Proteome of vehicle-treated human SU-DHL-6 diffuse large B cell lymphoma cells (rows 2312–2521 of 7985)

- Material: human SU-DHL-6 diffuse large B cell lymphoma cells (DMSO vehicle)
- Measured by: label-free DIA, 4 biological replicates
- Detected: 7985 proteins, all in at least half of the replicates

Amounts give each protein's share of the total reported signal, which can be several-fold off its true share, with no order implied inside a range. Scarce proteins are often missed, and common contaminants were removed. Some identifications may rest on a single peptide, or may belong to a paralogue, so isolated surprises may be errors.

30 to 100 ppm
- AARSD1
- ABCB10
- ACSS1
- ANAPC7
- AP3B1
- AP3M1
- APPL1
- ARF6
- ARFGAP3
- ARFIP1
- ARHGAP15
- ARID3A
- ARMC8
- ASH2L
- ATXN2
- BABAM1
- BAG5
- BARD1
- BROX
- CASP6
- CCNA2
- CD22
- CDC123
- CDK9
- CEBPZ
- CGGBP1
- CHMP1B
- CIP2A
- CTSS
- CWF19L1
- DBT
- DCAF7
- DCPS
- DDX50
- DERL1
- DERPC
- DNAJC2
- DNMBP
- DOK3
- DRG2
- DUX4L9/DUX4
- ECI2
- EED
- EIF1AD
- EIF1AY
- EIF2B4
- ENDOD1
- ENOPH1
- EP400
- EPN1
- ERMP1
- EXOC5
- EXOSC7
- FAIM
- FAM76B
- FANCI
- FDX1
- FKBP8
- FMR1
- FXR2
- GCA
- GGH
- GHITM
- GMDS
- GNL1
- GNL3
- GPATCH4
- GPN1
- GYS1
- HBS1L
- HDDC2
- HERC4
- HMBS
- IDE
- IDH3G
- IFI35
- IFIH1
- IFNGR1
- IGSF8
- IMP4
- INTS13
- IQSEC1
- KDM1A
- KIAA1143
- KIF20A
- KIF2C
- KIFC1
- LRP10
- LRRC57
- LRSAM1
- MAP3K2
- MARS2
- MMTAG2
- MRI1
- MRPL13
- MRPL27
- MRPL38
- MRPL43
- MRPL51
- MRPS33
- MRPS35
- MRPS7
- MTA1
- MTF2
- MTIF2
- MTPAP
- MTX1
- MYD88
- NAPG
- NCDN
- NCSTN
- NDRG3
- NDUFA2
- NDUFA9
- NDUFAF4
- NDUFB3
- NDUFB4
- NDUFB5
- NDUFS8
- NDUFV1
- NEMF
- NFKBIE
- NFYC
- NIF3L1
- NIFK
- NOL10
- NR2C2AP
- NRDC
- NSDHL
- NTMT1
- NUB1
- OAS2
- OTUD6B
- PAX5
- PGRMC1
- PITHD1
- PKN3
- PLK1
- POGZ
- POLD3
- POLR1B
- POLR1G
- PPP1R12A
- PRCC
- PRP4K
- PRPF38B
- PTPN23
- PTPRF
- PWP1
- PYCR2
- PYCR3
- QTRT2
- RAB5B
- RAB9A
- RALBP1
- RASGRP2
- RBM28
- RCN1
- RCN2
- RNF149
- ROCK1
- RP2
- RTF2
- SDE2
- SEC23IP
- SKP2
- SLBP
- SLC30A7
- SLC44A2
- SLC4A7
- SMAD2
- SMC5
- SMCHD1
- SORBS1
- SPIN1
- SPR
- SPRY2
- SPTY2D1
- STRN
- STX6
- STXBP6
- TAP1
- TELO2
- THOC6
- TM9SF4
- TMEM167A
- TNPO2
- TOR1AIP2
- TRAPPC3
- TRNT1
- TRUB1
- TSFM
- TTF2
- UBR5
- UFL1
- USP9X
- UTP14A
- VCL
- VPS11
- VPS13C
- VPS25
- VPS33A
- VPS45
- VPS51
- WASHC5
- WDR3
- XRCC4
- ZC3H18
- ZNF598
- ZNF622